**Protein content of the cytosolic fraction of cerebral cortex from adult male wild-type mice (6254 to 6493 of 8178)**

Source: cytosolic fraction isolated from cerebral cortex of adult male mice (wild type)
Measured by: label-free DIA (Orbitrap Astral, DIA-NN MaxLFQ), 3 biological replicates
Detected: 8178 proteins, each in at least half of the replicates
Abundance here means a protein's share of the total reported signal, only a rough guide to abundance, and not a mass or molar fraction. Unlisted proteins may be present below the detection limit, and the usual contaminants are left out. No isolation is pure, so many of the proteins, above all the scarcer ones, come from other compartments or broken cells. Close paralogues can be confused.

| Gene name | Protein name | Amount (ppm) | Detected in |
| --- | --- | --- | --- |
| Mrps17 | Small ribosomal subunit protein uS17m | 1.9 | 3/3 |
| Rspry1 | RING finger and SPRY domain-containing protein 1 | 1.9 | 3/3 |
| Kifc3 | Kinesin-like protein KIFC3 | 1.9 | 3/3 |
| Mrpl11 | Large ribosomal subunit protein uL11m | 1.9 | 3/3 |
| Myo1f | Unconventional myosin-If | 1.9 | 3/3 |
| Ranbp17 | Ran-binding protein 17 | 1.9 | 3/3 |
| Kcnc2 | Voltage-gated potassium channel KCNC2 | 1.9 | 3/3 |
| Serpind1 | Heparin cofactor 2 | 1.9 | 3/3 |
| Cobll1 | Cordon-bleu protein-like 1 | 1.9 | 3/3 |
| Foxj3 | Forkhead box protein J3 | 1.9 | 3/3 |
| Adra2a | Alpha-2A adrenergic receptor | 1.9 | 3/3 |
| Ggh | Gamma-glutamyl hydrolase | 1.9 | 3/3 |
| Fbln1 | Fibulin-1 | 1.9 | 3/3 |
| Cenpv | Centromere protein V | 1.9 | 3/3 |
| Pofut1 | GDP-fucose protein O-fucosyltransferase 1 | 1.9 | 3/3 |
| Mrpl16 | Large ribosomal subunit protein uL16m | 1.9 | 3/3 |
| Tdp1 | Tyrosyl-DNA phosphodiesterase 1 | 1.9 | 3/3 |
| Lcat | Phosphatidylcholine-sterol acyltransferase | 1.9 | 3/3 |
| Bbs7 | BBSome complex member BBS7 | 1.9 | 3/3 |
| Dpp4 | Dipeptidyl peptidase 4 | 1.9 | 3/3 |
| Smpd2 | Sphingomyelin phosphodiesterase 2 | 1.9 | 3/3 |
| Gga2 | ADP-ribosylation factor-binding protein GGA2 | 1.9 | 3/3 |
| Commd6 | COMM domain-containing protein 6 | 1.9 | 3/3 |
| Cox7a2l |  | 1.9 | 3/3 |
| H1f10 |  | 1.9 | 3/3 |
| Vav3 | Guanine nucleotide exchange factor VAV3 | 1.9 | 3/3 |
| Hacl1 | 2-hydroxyacyl-CoA lyase 1 | 1.9 | 3/3 |
| Glmp | Glycosylated lysosomal membrane protein | 1.8 | 3/3 |
| Fam53c | Protein FAM53C | 1.8 | 3/3 |
| Slc6a8 | Sodium- and chloride-dependent creatine transporter 1 | 1.8 | 2/3 |
| Gna12 | Guanine nucleotide-binding protein subunit alpha-12 | 1.8 | 3/3 |
| Nfib | Nuclear factor 1 B-type | 1.8 | 3/3 |
| Parl | Presenilin-associated rhomboid-like protein, mitochondrial | 1.8 | 3/3 |
| Inmt | Indolethylamine N-methyltransferase | 1.8 | 3/3 |
| Ogfod2 | 2-oxoglutarate and iron-dependent oxygenase domain-containing protein 2 | 1.8 | 3/3 |
| Inhca | Inhibitor of carbonic anhydrase | 1.8 | 3/3 |
| Trrap | Transformation/transcription domain-associated protein | 1.8 | 3/3 |
| Mrps28 | Small ribosomal subunit protein bS1m | 1.8 | 3/3 |
| Gpr155 | Lysosomal cholesterol signaling protein | 1.8 | 3/3 |
| Ankrd33b | Ankyrin repeat domain-containing protein 33B | 1.8 | 3/3 |
| Apc2 | Adenomatous polyposis coli protein 2 | 1.8 | 3/3 |
| Itih1 | Inter-alpha-trypsin inhibitor heavy chain H1 | 1.8 | 3/3 |
| Nudt15 | Nucleotide triphosphate diphosphatase NUDT15 | 1.8 | 3/3 |
| Mipep | Mitochondrial intermediate peptidase | 1.8 | 3/3 |
| Dusp26 | Dual specificity protein phosphatase 26 | 1.8 | 3/3 |
| Phlda3 | Pleckstrin homology-like domain family A member 3 | 1.8 | 3/3 |
| Oxnad1 | Oxidoreductase NAD-binding domain-containing protein 1 | 1.8 | 3/3 |
| Ube2ql1 | Ubiquitin-conjugating enzyme E2Q-like protein 1 | 1.8 | 3/3 |
| Pcbp4 | Poly(rC)-binding protein 4 | 1.8 | 3/3 |
| Pop1 |  | 1.8 | 3/3 |
| Stmn4 | Stathmin-4 | 1.8 | 3/3 |
| Ptprk | Receptor-type tyrosine-protein phosphatase kappa | 1.8 | 3/3 |
| Senp3 | Sentrin-specific protease 3 | 1.8 | 3/3 |
| Mul1 | Mitochondrial ubiquitin ligase activator of NFKB 1 | 1.8 | 2/3 |
| Gabra2 | Gamma-aminobutyric acid receptor subunit alpha-2 | 1.8 | 3/3 |
| Micos10 | MICOS complex subunit Mic10 | 1.8 | 2/3 |
| Tspan9 | Tetraspanin-9 | 1.8 | 3/3 |
| Nob1 | RNA-binding protein NOB1 | 1.8 | 3/3 |
| Cyp4f14 | Leukotriene-B4 omega-hydroxylase 3 | 1.8 | 3/3 |
| Kdm3b | Lysine-specific demethylase 3B | 1.8 | 3/3 |
| Fndc10 | Fibronectin type III domain-containing protein 10 | 1.8 | 2/3 |
| Hsbp1 | Heat shock factor-binding protein 1 | 1.8 | 3/3 |
| Mrps23 | Small ribosomal subunit protein mS23 | 1.8 | 3/3 |
| Ptprc | Receptor-type tyrosine-protein phosphatase C | 1.8 | 3/3 |
| Gtf2e1 | General transcription factor IIE subunit 1 | 1.8 | 3/3 |
| Aqp1 | Aquaporin-1 | 1.8 | 2/3 |
| Asph | Aspartyl/asparaginyl beta-hydroxylase | 1.8 | 3/3 |
| Dnajc9 | DnaJ homolog subfamily C member 9 | 1.8 | 3/3 |
| Tmem41a | Transmembrane protein 41A | 1.8 | 3/3 |
| Rnf20 | E3 ubiquitin-protein ligase BRE1A | 1.8 | 3/3 |
| Kiaa0319 | Dyslexia-associated protein KIAA0319 homolog | 1.8 | 3/3 |
| Gpatch11 | G patch domain-containing protein 11 | 1.8 | 3/3 |
| Ccdc51 | Mitochondrial potassium channel | 1.8 | 3/3 |
| Dars2 | Aspartate--tRNA ligase, mitochondrial | 1.8 | 3/3 |
| Neu1 | Sialidase-1 | 1.8 | 3/3 |
| Tesk1 | Dual specificity testis-specific protein kinase 1 | 1.8 | 3/3 |
| Dyrk1b | Dual specificity tyrosine-phosphorylation-regulated kinase 1B | 1.8 | 3/3 |
| Uxs1 | UDP-glucuronic acid decarboxylase 1 | 1.8 | 3/3 |
| Ddx41 | Probable ATP-dependent RNA helicase DDX41 | 1.8 | 3/3 |
| Rnf2 | E3 ubiquitin-protein ligase RING2 | 1.8 | 3/3 |
| Snap23 | Synaptosomal-associated protein 23 | 1.8 | 3/3 |
| Leo1 | RNA polymerase-associated protein LEO1 | 1.8 | 3/3 |
| Tyw1 | S-adenosyl-L-methionine-dependent tRNA 4-demethylwyosine synthase TYW1 | 1.8 | 3/3 |
| Tgfb1i1 | Transforming growth factor beta-1-induced transcript 1 protein | 1.8 | 3/3 |
| Slc6a4 | Sodium-dependent serotonin transporter | 1.8 | 3/3 |
| Dhrs11 | Dehydrogenase/reductase SDR family member 11 | 1.8 | 3/3 |
| Cbln2 | Cerebellin-2 | 1.8 | 3/3 |
| S100a10 | Protein S100-A10 | 1.8 | 2/3 |
| Cfap300 | Cilia- and flagella-associated protein 300 | 1.8 | 3/3 |
| Pycard | Apoptosis-associated speck-like protein containing a CARD | 1.8 | 3/3 |
| Rhbdd2 | Rhomboid domain-containing protein 2 | 1.7 | 3/3 |
| Nxph1 | Neurexophilin-1 | 1.7 | 3/3 |
| Dhfr | Dihydrofolate reductase | 1.7 | 3/3 |
| Plxna3 | Plexin-A3 | 1.7 | 3/3 |
| Entpd3 | Ectonucleoside triphosphate diphosphohydrolase 3 | 1.7 | 3/3 |
| Slc5a7 | High affinity choline transporter 1 | 1.7 | 3/3 |
| Chka | Choline kinase alpha | 1.7 | 3/3 |
| Plppr5 | Phospholipid phosphatase-related protein type 5 | 1.7 | 2/3 |
| Csl |  | 1.7 | 3/3 |
| Emp2 | Epithelial membrane protein 2 | 1.7 | 2/3 |
| Dchs1 | Protocadherin-16 | 1.7 | 3/3 |
| Jakmip2 |  | 1.7 | 3/3 |
| Tmem106b | Transmembrane protein 106B | 1.7 | 3/3 |
| Frmd6 | FERM domain-containing protein 6 | 1.7 | 3/3 |
| Cdh12 | Cadherin-12 | 1.7 | 3/3 |
| Timm8a1 | Mitochondrial import inner membrane translocase subunit Tim8 A | 1.7 | 3/3 |
| Spry2 | Protein sprouty homolog 2 | 1.7 | 3/3 |
| Cd109 | CD109 antigen | 1.7 | 3/3 |
| Il18 | Interleukin-18 | 1.7 | 3/3 |
| Casp9 | Caspase-9 | 1.7 | 3/3 |
| Htr2a | 5-hydroxytryptamine receptor 2A | 1.7 | 3/3 |
| Rfc5 | Replication factor C subunit 5 | 1.7 | 3/3 |
| Neto1 | Neuropilin and tolloid-like protein 1 | 1.7 | 3/3 |
| Ncor1 | Nuclear receptor corepressor 1 | 1.7 | 3/3 |
| Paat | ATPase PAAT | 1.7 | 3/3 |
| Ears2 | Nondiscriminating glutamyl-tRNA synthetase EARS2, mitochondrial | 1.7 | 3/3 |
| Sowahb | Ankyrin repeat domain-containing protein SOWAHB | 1.7 | 3/3 |
| Rgma | Repulsive guidance molecule A | 1.7 | 3/3 |
| Rit1 | GTP-binding protein Rit1 | 1.7 | 3/3 |
| Ift140 | Intraflagellar transport protein 140 homolog | 1.7 | 3/3 |
| Mgat2 | Alpha-1,6-mannosyl-glycoprotein 2-beta-N-acetylglucosaminyltransferase | 1.7 | 3/3 |
| Wbp11 | WW domain-binding protein 11 | 1.7 | 3/3 |
| Upp1 | Uridine phosphorylase 1 | 1.7 | 3/3 |
| Brd3os |  | 1.7 | 3/3 |
| Sphk1 | Sphingosine kinase 1 | 1.7 | 3/3 |
| Wdcp | WD repeat and coiled-coil-containing protein | 1.7 | 3/3 |
| Tmem120a | Transmembrane protein 120A | 1.7 | 3/3 |
| Nmnat2 | Nicotinamide/nicotinic acid mononucleotide adenylyltransferase 2 | 1.7 | 3/3 |
| Hmg20a | High mobility group protein 20A | 1.7 | 3/3 |
| Fam193a | Protein FAM193A | 1.7 | 3/3 |
| Mrpl48 | Large ribosomal subunit protein mL48 | 1.7 | 3/3 |
| Cox15 | Heme A synthase COX15 | 1.7 | 3/3 |
| Sema4g | Semaphorin-4G | 1.7 | 3/3 |
| Slco3a1 | Solute carrier organic anion transporter family member 3A1 | 1.7 | 3/3 |
| Cnpy4 | Protein canopy homolog 4 | 1.7 | 3/3 |
| Cacna1h | Voltage-dependent T-type calcium channel subunit alpha-1H | 1.7 | 3/3 |
| Slc36a1 | Proton-coupled amino acid transporter 1 | 1.7 | 3/3 |
| Fam118b | Protein FAM118B | 1.7 | 3/3 |
| Mapk8ip1 | C-Jun-amino-terminal kinase-interacting protein 1 | 1.7 | 3/3 |
| Ift74 | Intraflagellar transport protein 74 homolog | 1.7 | 3/3 |
| Rgs19 | Regulator of G-protein signaling 19 | 1.7 | 3/3 |
| Elovl1 | Very long chain fatty acid elongase 1 | 1.7 | 3/3 |
| Vstm2b | V-set and transmembrane domain-containing protein 2B | 1.7 | 3/3 |
| Snx33 | Sorting nexin-33 | 1.7 | 2/3 |
| Arhgap6 | Rho GTPase-activating protein 6 | 1.7 | 3/3 |
| Xpr1 |  | 1.7 | 3/3 |
| Pcp4l1 | Purkinje cell protein 4-like protein 1 | 1.7 | 3/3 |
| Elovl4 | Very long chain fatty acid elongase 4 | 1.6 | 3/3 |
| Slc13a3 | Na(+)/dicarboxylate cotransporter 3 | 1.6 | 3/3 |
| Pex6 | Peroxisomal ATPase PEX6 | 1.6 | 3/3 |
| Irs1 | Insulin receptor substrate 1 | 1.6 | 3/3 |
| Grm8 | Metabotropic glutamate receptor 8 | 1.6 | 3/3 |
| Morf4l2 | Mortality factor 4-like protein 2 | 1.6 | 3/3 |
| Igfbp7 | Insulin-like growth factor-binding protein 7 | 1.6 | 3/3 |
| Nup43 | Nucleoporin Nup43 | 1.6 | 3/3 |
| Scrib | Protein scribble homolog | 1.6 | 3/3 |
| Kcnq3 | Potassium voltage-gated channel subfamily KQT member 3 | 1.6 | 3/3 |
| Aldh1l2 | Mitochondrial 10-formyltetrahydrofolate dehydrogenase | 1.6 | 2/3 |
| Nr2f6 | Nuclear receptor subfamily 2 group F member 6 | 1.6 | 3/3 |
| Mttp | Microsomal triglyceride transfer protein large subunit | 1.6 | 3/3 |
| Fbxl4 | F-box/LRR-repeat protein 4 | 1.6 | 3/3 |
| Ncbp2as2 |  | 1.6 | 3/3 |
| Mcub | Calcium uniporter regulatory subunit MCUb, mitochondrial | 1.6 | 3/3 |
| Pop4 | Ribonuclease P protein subunit p29 | 1.6 | 3/3 |
| Tmem179 | Transmembrane protein 179 | 1.6 | 3/3 |
| Trip4 | Activating signal cointegrator 1 | 1.6 | 3/3 |
| Mettl22 | Methyltransferase-like protein 22 | 1.6 | 3/3 |
| Bnip3l | BCL2/adenovirus E1B 19 kDa protein-interacting protein 3-like | 1.6 | 3/3 |
| Mrpl30 | Large ribosomal subunit protein uL30m | 1.6 | 3/3 |
| Fut9 | 4-galactosyl-N-acetylglucosaminide 3-alpha-L-fucosyltransferase 9 | 1.6 | 3/3 |
| Pbxip1 | Pre-B-cell leukemia transcription factor-interacting protein 1 | 1.6 | 3/3 |
| Hmgcll1 | 3-hydroxy-3-methylglutaryl-CoA lyase, cytoplasmic | 1.6 | 3/3 |
| Frmpd3 |  | 1.6 | 3/3 |
| Fggy | FGGY carbohydrate kinase domain-containing protein | 1.6 | 3/3 |
| Pxmp2 | Peroxisomal membrane protein 2 | 1.6 | 3/3 |
| Sumf1 | Formylglycine-generating enzyme | 1.6 | 3/3 |
| Polr2l | DNA-directed RNA polymerases I, II, and III subunit RPABC5 | 1.6 | 3/3 |
| Usp28 | Ubiquitin carboxyl-terminal hydrolase 28 | 1.6 | 3/3 |
| Sptlc2 | Serine palmitoyltransferase 2 | 1.6 | 3/3 |
| Abca9 | ATP-binding cassette sub-family A member 9 | 1.6 | 3/3 |
| Slc18a2 | Synaptic vesicular amine transporter | 1.6 | 3/3 |
| Dcaf10 | DDB1- and CUL4-associated factor 10 | 1.6 | 3/3 |
| Pars2 | Probable proline--tRNA ligase, mitochondrial | 1.6 | 3/3 |
| C4b | Complement C4-B | 1.6 | 3/3 |
| Polr3d | DNA-directed RNA polymerase III subunit RPC4 | 1.6 | 3/3 |
| Fam219a | Protein FAM219A | 1.6 | 3/3 |
| Stard5 | StAR-related lipid transfer protein 5 | 1.6 | 3/3 |
| Kcnq5 | Potassium voltage-gated channel subfamily KQT member 5 | 1.6 | 3/3 |
| Map3k2 | Mitogen-activated protein kinase kinase kinase 2 | 1.6 | 3/3 |
| Lratd1 | Protein LRATD1 | 1.6 | 3/3 |
| Msi1 | RNA-binding protein Musashi homolog 1 | 1.6 | 3/3 |
| Serac1 | Protein SERAC1 | 1.6 | 3/3 |
| Gtf3c1 | General transcription factor 3C polypeptide 1 | 1.6 | 3/3 |
| Vxn | Vexin | 1.6 | 3/3 |
| Tax1bp3 | Tax1-binding protein 3 | 1.6 | 3/3 |
| S100a11 | Protein S100-A11 | 1.6 | 3/3 |
| Bbs4 | BBSome complex member BBS4 | 1.6 | 3/3 |
| Traf2 | TNF receptor-associated factor 2 | 1.6 | 3/3 |
| Fra10ac1 | Protein FRA10AC1 homolog | 1.6 | 3/3 |
| Rpe | Ribulose-phosphate 3-epimerase | 1.6 | 3/3 |
| Gpat4 | Glycerol-3-phosphate acyltransferase 4 | 1.6 | 3/3 |
| Stk26 | Serine/threonine-protein kinase 26 | 1.6 | 3/3 |
| Brat1 | Integrator complex assembly factor BRAT1 | 1.6 | 3/3 |
| Evi5 | Ecotropic viral integration site 5 protein | 1.6 | 3/3 |
| Pde8a | High affinity cAMP-specific and IBMX-insensitive 3',5'-cyclic phosphodiesterase 8A | 1.6 | 3/3 |
| Rnft2 | RING finger and transmembrane domain-containing protein 2 | 1.6 | 3/3 |
| Kbtbd3 | Kelch repeat and BTB domain-containing protein 3 | 1.6 | 3/3 |
| Ppp2r1b | Serine/threonine-protein phosphatase 2A 65 kDa regulatory subunit A beta isoform | 1.5 | 3/3 |
| Gpr68 | G-protein coupled receptor 68 | 1.5 | 2/3 |
| Nfkbib | NF-kappa-B inhibitor beta | 1.5 | 3/3 |
| Copz2 | Coatomer subunit zeta-2 | 1.5 | 3/3 |
| Chrm3 | Muscarinic acetylcholine receptor M3 | 1.5 | 3/3 |
| Ctsc | Dipeptidyl peptidase 1 | 1.5 | 3/3 |
| Vamp8 | Vesicle-associated membrane protein 8 | 1.5 | 3/3 |
| Slc25a24 | Mitochondrial adenyl nucleotide antiporter SLC25A24 | 1.5 | 3/3 |
| Nfkb1 | Nuclear factor NF-kappa-B p105 subunit | 1.5 | 3/3 |
| Mcc |  | 1.5 | 3/3 |
| Pex16 | Peroxisomal membrane protein PEX16 | 1.5 | 3/3 |
| Camkmt | Calmodulin-lysine N-methyltransferase | 1.5 | 3/3 |
| Sqor | Sulfide:quinone oxidoreductase, mitochondrial | 1.5 | 3/3 |
| Ift52 | Intraflagellar transport protein 52 homolog | 1.5 | 3/3 |
| Bbs5 | BBSome complex member BBS5 | 1.5 | 3/3 |
| Stradb | STE20-related kinase adapter protein beta | 1.5 | 3/3 |
| Srd5a3 | Polyprenal reductase | 1.5 | 3/3 |
| Bltp2 | Bridge-like lipid transfer protein family member 2 | 1.5 | 3/3 |
| Lsm11 | U7 snRNA-associated Sm-like protein LSm11 | 1.5 | 3/3 |
| Top1 | DNA topoisomerase 1 | 1.5 | 3/3 |
| Pak6 | Serine/threonine-protein kinase PAK 6 | 1.5 | 3/3 |
| Golph3l | Golgi phosphoprotein 3-like | 1.5 | 3/3 |
| Plekho1 | Pleckstrin homology domain-containing family O member 1 | 1.5 | 3/3 |
| Adcy6 | Adenylate cyclase type 6 | 1.5 | 3/3 |
| Mtmr10 | Myotubularin-related protein 10 | 1.5 | 3/3 |
| Ttc21b | Tetratricopeptide repeat protein 21B | 1.5 | 3/3 |
| Rpp25 | Ribonuclease P protein subunit p25 | 1.5 | 3/3 |
| Gpr17 | Uracil nucleotide/cysteinyl leukotriene receptor | 1.5 | 3/3 |
| Fiz1 | Flt3-interacting zinc finger protein 1 | 1.5 | 3/3 |
| Pcbd2 | Pterin-4-alpha-carbinolamine dehydratase 2 | 1.5 | 3/3 |
| Nelfa | Negative elongation factor A | 1.5 | 3/3 |
| Kcnj13 | Inward rectifier potassium channel 13 | 1.5 | 3/3 |
| Bud31 | Protein BUD31 homolog | 1.5 | 3/3 |